**3-isopropylmalate dehydratase (EC 4.2.1.33) (BT_1859), Bacteroides thetaiotaomicron**

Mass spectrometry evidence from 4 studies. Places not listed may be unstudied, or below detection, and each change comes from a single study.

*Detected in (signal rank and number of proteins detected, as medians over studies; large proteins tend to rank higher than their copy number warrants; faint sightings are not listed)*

* cultured cells [#280 of 2000 (3 studies, 220 to 320)]
* cultured cells (Bacteroides thetaiotaomicron with Agathobacter rectalis) [#300 of 2000 (1 study)]

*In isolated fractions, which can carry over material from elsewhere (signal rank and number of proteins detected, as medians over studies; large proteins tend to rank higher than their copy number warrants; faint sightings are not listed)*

* cultured cells, membranes [#620 of 3200 (1 study)]

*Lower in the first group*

* rokA (glucokinase) deletion vs wild type [whole cells of Bacteroides thetaiotaomicron VPI-5482]: 2.1× (n=5)
* rokA deletion in ppGpp0 background vs ppGpp0 alone [whole cells of Bacteroides thetaiotaomicron VPI-5482]: 2.7× (n=6)